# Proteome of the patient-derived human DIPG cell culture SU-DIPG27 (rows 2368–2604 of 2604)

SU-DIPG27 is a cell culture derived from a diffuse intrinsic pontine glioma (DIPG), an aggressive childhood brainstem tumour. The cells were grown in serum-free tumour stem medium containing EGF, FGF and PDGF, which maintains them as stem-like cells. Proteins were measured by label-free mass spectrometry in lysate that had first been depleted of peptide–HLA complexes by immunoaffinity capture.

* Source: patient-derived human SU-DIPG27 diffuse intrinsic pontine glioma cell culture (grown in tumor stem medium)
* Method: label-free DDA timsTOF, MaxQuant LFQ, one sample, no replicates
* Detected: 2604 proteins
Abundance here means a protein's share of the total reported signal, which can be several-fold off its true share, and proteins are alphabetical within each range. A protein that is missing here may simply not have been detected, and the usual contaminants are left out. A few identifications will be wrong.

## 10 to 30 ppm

| gene name | accession | description |
| --- | --- | --- |
| ACBD3 | Q9H3P7 | Golgi resident protein GCP60 |
| ACOX3 | O15254 | Peroxisomal acyl-coenzyme A oxidase 3 |
| ADD2 | P35612 | Beta-adducin |
| AGO2 | Q9UKV8 | Protein argonaute-2 |
| ALDH1A1 | P00352 | Aldehyde dehydrogenase 1A1 |
| ALKBH2 | Q6NS38 | DNA oxidative demethylase ALKBH2 |
| ANKRD17 | O75179 | Ankyrin repeat domain-containing protein 17 |
| AP3D1 | O14617 | AP-3 complex subunit delta-1 |
| APLP2 | Q06481 | Amyloid beta precursor like protein 2 |
| APPL1 | Q9UKG1 | DCC-interacting protein 13-alpha |
| APPL2 | Q8NEU8 | DCC-interacting protein 13-beta |
| ARFIP1 | P53367 | Arfaptin-1 |
| ARHGAP1 | Q07960 | Rho GTPase-activating protein 1 |
| ARMC10 | Q8N2F6 | Armadillo repeat-containing protein 10 |
| ASPH | Q12797 | Aspartyl/asparaginyl beta-hydroxylase |
| ATP13A1 | Q9HD20 | Endoplasmic reticulum transmembrane helix translocase |
| ATXN2 | Q99700 | Ataxin-2 |
| BAZ1A | Q9NRL2 | Bromodomain adjacent to zinc finger domain protein 1A |
| BCL2L13 | Q9BXK5 | Bcl-2-like protein 13 |
| BCS1L | Q9Y276 | Mitochondrial chaperone BCS1 |
| BIN1 | O00499 | Myc box-dependent-interacting protein 1 |
| BRIX1 | Q8TDN6 | Ribosome biogenesis protein BRX1 homolog |
| CAB39 | Q9Y376 | Calcium-binding protein 39 |
| CACNA2D1 | P54289 | Voltage-dependent calcium channel subunit alpha-2/delta-1 |
| CALU | O43852 | Calumenin |
| CBX2 | Q14781 | Chromobox protein homolog 2 |
| CCNB1 | P14635 | G2/mitotic-specific cyclin-B1 |
| CLASP1 | Q7Z460 | CLIP-associating protein 1 |
| CLEC11A | Q9Y240 | C-type lectin domain family 11 member A |
| CLINT1 | Q14677 | Clathrin interactor 1 |
| CNTNAP1 | P78357 | Contactin-associated protein 1 |
| COL6A3 | P12111 | Collagen alpha-3(VI) chain |
| COPB2 | P35606 | Coatomer subunit beta' |
| COPG2 | Q9UBF2 | Coatomer subunit gamma-2 |
| CPSF4 | O95639 | Cleavage and polyadenylation specificity factor subunit 4 |
| CPT1C | Q8TCG5 | Palmitoyl thioesterase CPT1C |
| CTNNA1 | P35221 | Catenin alpha-1 |
| CTNNB1 | P35222 | Catenin beta-1 |
| CUL2 | Q13617 | Cullin-2 |
| CUL4A | Q13619 | Cullin-4A |
| CUX1 | P39880 | Homeobox protein cut-like 1 |
| DCK | P27707 | Deoxycytidine kinase |
| DCLK1 | O15075 | Serine/threonine-protein kinase DCLK1 |
| DHTKD1 | Q96HY7 | 2-oxoadipate dehydrogenase complex component E1 |
| DHX8 | Q14562 | ATP-dependent RNA helicase DHX8 |
| DIP2B | Q9P265 | Disco-interacting protein 2 homolog B |
| DIS3 | Q9Y2L1 | Exosome complex exonuclease RRP44 |
| DOCK10 | Q96BY6 | Dedicator of cytokinesis protein 10 |
| DST | Q03001 | Dystonin |
| EARS2 | Q5JPH6 | Nondiscriminating glutamyl-tRNA synthetase EARS2, mitochondrial |
| EEA1 | Q15075 | Early endosome antigen 1 |
| EFL1 | Q7Z2Z2 | Elongation factor-like GTPase 1 |
| EGLN3 | Q9H6Z9 | Prolyl hydroxylase EGLN3 |
| EIF2B2 | P49770 | Translation initiation factor eIF2B subunit beta |
| EIF3J | O75822 | Eukaryotic translation initiation factor 3 subunit J |
| EMC2 | Q15006 | ER membrane protein complex subunit 2 |
| EML4 | Q9HC35 | Echinoderm microtubule-associated protein-like 4 |
| EPB41L3 | Q9Y2J2 | Band 4.1-like protein 3 |
| ERAP1 | Q9NZ08 | Endoplasmic reticulum aminopeptidase 1 |
| ETFDH | Q16134 | Electron transfer flavoprotein-ubiquinone oxidoreductase, mitochondrial |
| EXOC4 | Q96A65 | Exocyst complex component 4 |
| EXOC7 | Q9UPT5 | Exocyst complex component 7 |
| EZR | P15311 | Ezrin |
| FAM120A | Q9NZB2 | Constitutive coactivator of PPAR-gamma-like protein 1 |
| FERMT2 | Q96AC1 | Fermitin family homolog 2 |
| FLII | Q13045 | Protein flightless-1 homolog |
| FRYL | O94915 | Protein furry homolog-like |
| GBF1 | Q92538 | Golgi-specific brefeldin A-resistance guanine nucleotide exchange factor 1 |
| GCFC2 | P16383 | Intron Large complex component GCFC2 |
| GCLC | P48506 | Glutamate--cysteine ligase catalytic subunit |
| GIT1 | Q9Y2X7 | ARF GTPase-activating protein GIT1 |
| GLG1 | Q92896 | Golgi apparatus protein 1 |
| GNPAT | O15228 | Dihydroxyacetone phosphate acyltransferase |
| GPHN | Q9NQX3 | Gephyrin |
| HDLBP | Q00341 | Vigilin |
| HEXIM1 | O94992 | Protein HEXIM1 |
| HIP1 | O00291 | Huntingtin-interacting protein 1 |
| IGF2R | P11717 | Cation-independent mannose-6-phosphate receptor |
| INTS14 | Q96SY0 | Integrator complex subunit 14 |
| IP6K1 | Q92551 | Inositol hexakisphosphate kinase 1 |
| IQGAP1 | P46940 | Ras GTPase-activating-like protein IQGAP1 |
| IRF2BP2 | Q7Z5L9 | Interferon regulatory factor 2-binding protein 2 |
| ITFG1 | Q8TB96 | T-cell immunomodulatory protein |
| ITGAV | P06756 | Integrin alpha-V |
| KCTD12 | Q96CX2 | BTB/POZ domain-containing protein KCTD12 |
| KIF14 | Q15058 | Kinesin-like protein KIF14 |
| KIF2A | O00139 | Kinesin-like protein KIF2A |
| KIFC1 | Q9BW19 | Kinesin-like protein KIFC1 |
| L2HGDH | Q9H9P8 | L-2-hydroxyglutarate dehydrogenase, mitochondrial |
| LANCL1 | O43813 | Glutathione S-transferase LANCL1 |
| LPCAT1 | Q8NF37 | Lysophosphatidylcholine acyltransferase 1 |
| LRRC40 | Q9H9A6 | Leucine-rich repeat-containing protein 40 |
| MAGED4 | Q96JG8 | Melanoma-associated antigen D4 |
| MAN1A2 | O60476 | Mannosyl-oligosaccharide 1,2-alpha-mannosidase IB |
| MAP1A | P78559 | Microtubule-associated protein 1A |
| MAPK14 | Q16539 | Mitogen-activated protein kinase 14 |
| MAPK3 | P27361 | Mitogen-activated protein kinase 3 |
| MAPRE3 | Q9UPY8 | Microtubule-associated protein RP/EB family member 3 |
| MAVS | Q7Z434 | Mitochondrial antiviral-signaling protein |
| MDN1 | Q9NU22 | Midasin |
| ME3 | Q16798 | NADP-dependent malic enzyme, mitochondrial |
| MED23 | Q9ULK4 | Mediator of RNA polymerase II transcription subunit 23 |
| METTL15 | A6NJ78 | 12S rRNA N(4)-cytidine methyltransferase METTL15 |
| METTL3 | Q86U44 | N(6)-adenosine-methyltransferase catalytic subunit METTL3 |
| MFN2 | O95140 | Mitofusin-2 |
| MLH1 | P40692 | DNA mismatch repair protein Mlh1 |
| MPI | P34949 | Mannose-6-phosphate isomerase |
| MRPL14 | Q6P1L8 | Large ribosomal subunit protein uL14m |
| MRPL44 | Q9H9J2 | Large ribosomal subunit protein mL44 |
| MT-ND4 | P03905 | NADH-ubiquinone oxidoreductase chain 4 |
| MTFP1 | Q9UDX5 | Mitochondrial fission process protein 1 |
| MTOR | P42345 | Serine/threonine-protein kinase mTOR |
| MYO18A | Q92614 | Unconventional myosin-XVIIIa |
| MYO5A | Q9Y4I1 | Unconventional myosin-Va |
| MYO6 | Q9UM54 | Unconventional myosin-VI |
| NDUFB6 | O95139 | NADH dehydrogenase [ubiquinone] 1 beta subcomplex subunit 6 |
| NHERF1 | O14745 | Na(+)/H(+) exchange regulatory cofactor NHE-RF1 |
| NIPSNAP3A | Q9UFN0 | Protein NipSnap homolog 3A |
| NOC3L | Q8WTT2 | Nucleolar complex protein 3 homolog |
| NOL9 | Q5SY16 | Polynucleotide 5'-hydroxyl-kinase NOL9 |
| NOSIP | Q9Y314 | Nitric oxide synthase-interacting protein |
| NUDT3 | O95989 | Diphosphoinositol polyphosphate phosphohydrolase 1 |
| NUP107 | P57740 | Nuclear pore complex protein Nup107 |
| NUP85 | Q9BW27 | Nuclear pore complex protein Nup85 |
| P4HA1 | P13674 | Prolyl 4-hydroxylase subunit alpha-1 |
| PACS1 | Q6VY07 | Phosphofurin acidic cluster sorting protein 1 |
| PAK1 | Q13153 | Serine/threonine-protein kinase PAK 1 |
| PANK2 | Q9BZ23 | Pantothenate kinase 2, mitochondrial |
| PCID2 | Q5JVF3 | PCI domain-containing protein 2 |
| PCIF1 | Q9H4Z3 | mRNA (2'-O-methyladenosine-N(6)-)-methyltransferase |
| PCM1 | Q15154 | Pericentriolar material 1 protein |
| PDK1 | Q15118 | [Pyruvate dehydrogenase (acetyl-transferring)] kinase isozyme 1, mitochondrial |
| PHF21A | Q96BD5 | PHD finger protein 21A |
| PLAT | P00750 | Tissue-type plasminogen activator |
| PMPCB | O75439 | Mitochondrial-processing peptidase subunit beta |
| PNPLA6 | Q8IY17 | Patatin-like phospholipase domain-containing protein 6 |
| PNPO | Q9NVS9 | Pyridoxine-5'-phosphate oxidase |
| POLD2 | P49005 | DNA polymerase delta subunit 2 |
| POLR2C | P19387 | DNA-directed RNA polymerase II subunit RPB3 |
| PPFIBP1 | Q86W92 | Liprin-beta-1 |
| PPM1F | P49593 | Protein phosphatase 1F |
| PPOX | P50336 | Protoporphyrinogen oxidase |
| PPP1R7 | Q15435 | Protein phosphatase 1 regulatory subunit 7 |
| PREX1 | Q8TCU6 | Phosphatidylinositol 3,4,5-trisphosphate-dependent Rac exchanger 1 protein |
| PRKAG1 | P54619 | 5'-AMP-activated protein kinase subunit gamma-1 |
| PRRC2B | Q5JSZ5 | Protein PRRC2B |
| PSME4 | Q14997 | Proteasome activator complex subunit 4 |
| PSMG2 | Q969U7 | Proteasome assembly chaperone 2 |
| PTK2 | Q05397 | Focal adhesion kinase 1 |
| PTPRZ1 | P23471 | Receptor-type tyrosine-protein phosphatase zeta |
| RAB3GAP1 | Q15042 | Rab3 GTPase-activating protein catalytic subunit |
| RABGGTA | Q92696 | Geranylgeranyl transferase type-2 subunit alpha |
| RAP1GDS1 | P52306 | Rap1 GTPase-GDP dissociation stimulator 1 |
| RCN3 | Q96D15 | Reticulocalbin-3 |
| RDH13 | Q8NBN7 | Retinol dehydrogenase 13 |
| RFX3 | P48380 | Transcription factor RFX3 |
| RPAP1 | Q9BWH6 | RNA polymerase II-associated protein 1 |
| SALL3 | Q9BXA9 | Sal-like protein 3 |
| SBNO1 | A3KN83 | Protein strawberry notch homolog 1 |
| SCAF1 | Q9H7N4 | Splicing factor, arginine/serine-rich 19 |
| SDCBP | O00560 | Syntenin-1 |
| SDF2L1 | Q9HCN8 | Stromal cell-derived factor 2-like protein 1 |
| SEC61A2 | Q9H9S3 | Protein transport protein Sec61 subunit alpha isoform 2 |
| SEPTIN3 | Q9UH03 | Neuronal-specific septin-3 |
| SLC39A7 | Q92504 | Zinc transporter SLC39A7 |
| SNAP91 | O60641 | Clathrin coat assembly protein AP180 |
| SPR | P35270 | Sepiapterin reductase |
| SPTBN2 | O15020 | Spectrin beta chain, non-erythrocytic 2 |
| SRGAP2/SRGAP2B/SRGAP2C | O75044 | SLIT-ROBO Rho GTPase-activating protein 2 |
| SRPK2 | P78362 | SRSF protein kinase 2 |
| STAT3 | P40763 | Signal transducer and activator of transcription 3 |
| STAU2 | Q9NUL3 | Double-stranded RNA-binding protein Staufen homolog 2 |
| SYMPK | Q92797 | Symplekin |
| SYT1 | P21579 | Synaptotagmin-1 |
| SYT2 | Q8N9I0 | Synaptotagmin-2 |
| TAF4 | O00268 | Transcription initiation factor TFIID subunit 4 |
| TAP2 | Q03519 | Antigen peptide transporter 2 |
| TBL1XR1 | Q9BZK7 | F-box-like/WD repeat-containing protein TBL1XR1 |
| TBL2 | Q9Y4P3 | Transducin beta-like protein 2 |
| TEAD1/TEAD3 | P28347 | Transcriptional enhancer factor TEF-1 |
| TNPO2 | O14787 | Transportin-2 |
| TOMM7 | Q9P0U1 | Mitochondrial import receptor subunit TOM7 homolog |
| TP53BP1 | Q12888 | TP53-binding protein 1 |
| TRIM24 | O15164 | Transcription intermediary factor 1-alpha |
| TRIM25 | Q14258 | E3 ubiquitin/ISG15 ligase TRIM25 |
| TRIO | O75962 | Triple functional domain protein |
| TRMT1L | Q7Z2T5 | tRNA (guanine(27)-N(2))-dimethyltransferase |
| TRRAP | Q9Y4A5 | Transformation/transcription domain-associated protein |
| UCK2 | Q9BZX2 | Uridine-cytidine kinase 2 |
| UFL1 | O94874 | E3 UFM1-protein ligase 1 |
| UNC45A | Q9H3U1 | Protein unc-45 homolog A |
| USP10 | Q14694 | Ubiquitin carboxyl-terminal hydrolase 10 |
| USP11 | P51784 | Ubiquitin carboxyl-terminal hydrolase 11 |
| USP22 | Q9UPT9 | Ubiquitin carboxyl-terminal hydrolase 22 |
| USP24 | Q9UPU5 | Ubiquitin carboxyl-terminal hydrolase 24 |
| USP47 | Q96K76 | Ubiquitin carboxyl-terminal hydrolase 47 |
| USP8 | P40818 | Ubiquitin carboxyl-terminal hydrolase 8 |
| UTP15 | Q8TED0 | U3 small nucleolar RNA-associated protein 15 homolog |
| VCL | P18206 | Vinculin |
| VPS13C | Q709C8 | Intermembrane lipid transfer protein VPS13C |
| VPS53 | Q5VIR6 | Vacuolar protein sorting-associated protein 53 homolog |
| WASHC5 | Q12768 | WASH complex subunit 5 |
| WDR48 | Q8TAF3 | WD repeat-containing protein 48 |
| ZC3H4 | Q9UPT8 | Zinc finger CCCH domain-containing protein 4 |
| ZFR | Q96KR1 | Zinc finger RNA-binding protein |
| ZKSCAN1 | P17029 | Zinc finger protein with KRAB and SCAN domains 1 |
| ZNF316 | A6NFI3 | Zinc finger protein 316 |
| ZNF629 | Q9UEG4 | Zinc finger protein 629 |
| ZW10 | O43264 | Centromere/kinetochore protein zw10 homolog |

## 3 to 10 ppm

| gene | protein id | description |
| --- | --- | --- |
| ALDH1L1 | O75891 | Cytosolic 10-formyltetrahydrofolate dehydrogenase |
| ALDH6A1 | Q02252 | Methylmalonate-semialdehyde/malonate-semialdehyde dehydrogenase [acylating], mitochondrial |
| ANXA4 | P09525 | Annexin A4 |
| ARVCF | O00192 | Splicing regulator ARVCF |
| CAMSAP2 | Q08AD1 | Calmodulin-regulated spectrin-associated protein 2 |
| CPD | O75976 | Carboxypeptidase D |
| CTNNA2 | P26232 | Catenin alpha-2 |
| DOCK7 | Q96N67 | Dedicator of cytokinesis protein 7 |
| FARP1 | Q9Y4F1 | FERM, ARHGEF and pleckstrin domain-containing protein 1 |
| GRIPAP1 | Q4V328 | GRIP1-associated protein 1 |
| GSTZ1 | O43708 | Maleylacetoacetate isomerase |
| HK2 | P52789 | Hexokinase-2 |
| HTT | P42858 | Huntingtin |
| KTN1 | Q86UP2 | Kinectin |
| LMAN2 | Q12907 | Vesicular integral-membrane protein VIP36 |
| MBLAC2 | Q68D91 | Acyl-coenzyme A thioesterase MBLAC2 |
| MED24 | O75448 | Mediator of RNA polymerase II transcription subunit 24 |
| NDUFS6 | O75380 | NADH dehydrogenase [ubiquinone] iron-sulfur protein 6, mitochondrial |
| PDP1 | Q9P0J1 | [Pyruvate dehydrogenase [acetyl-transferring]]-phosphatase 1, mitochondrial |
| PLXNB2 | O15031 | Plexin-B2 |
| RAB3GAP2 | Q9H2M9 | Rab3 GTPase-activating protein non-catalytic subunit |
| SEPTIN6 | Q14141 | Septin-6 |
| SH3GLB2 | Q9NR46 | Endophilin-B2 |
| TLN2 | Q9Y4G6 | Talin-2 |
| TNPO3 | Q9Y5L0 | Transportin-3 |
| VPS33A | Q96AX1 | Vacuolar protein sorting-associated protein 33A |
| ZC3HAV1 | Q7Z2W4 | Zinc finger CCCH-type antiviral protein 1 |

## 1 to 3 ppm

| gene | protein id | name |
| --- | --- | --- |
| GRIA2 | P42262 | Glutamate receptor 2 |